Solanum lycopersicum Superoxide dismutase [Cu-Zn], chloroplastic (SODCP.2)

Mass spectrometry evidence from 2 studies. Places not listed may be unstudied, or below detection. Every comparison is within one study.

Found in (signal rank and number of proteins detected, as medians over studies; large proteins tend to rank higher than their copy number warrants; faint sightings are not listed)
  xylem sap [#170 of 340 (1 study)]
  xylem sap (Solanum lycopersicum with Fusarium oxysporum) [#190 of 360 (1 study)]
  stamen [#1400 of 2100 (1 study)]